**NCAPD3 (Condensin-2 complex subunit D3) in Gallus gallus**

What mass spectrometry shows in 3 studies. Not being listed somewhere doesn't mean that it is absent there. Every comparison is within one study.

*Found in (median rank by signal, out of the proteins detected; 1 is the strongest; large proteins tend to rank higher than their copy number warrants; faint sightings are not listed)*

  DT40 cells  rank 1000 of 4100 (1 study)
  bursa of Fabricius (Gallus gallus with Reticuloendotheliosis virus)  rank 1700 of 5600 (1 study)
  midbrain  rank 3200 of 5800 (1 study)

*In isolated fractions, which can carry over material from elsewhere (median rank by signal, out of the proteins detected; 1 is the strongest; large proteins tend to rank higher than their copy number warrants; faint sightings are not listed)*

  DT40 cells, chromatin  rank 1400 of 5700 (1 study)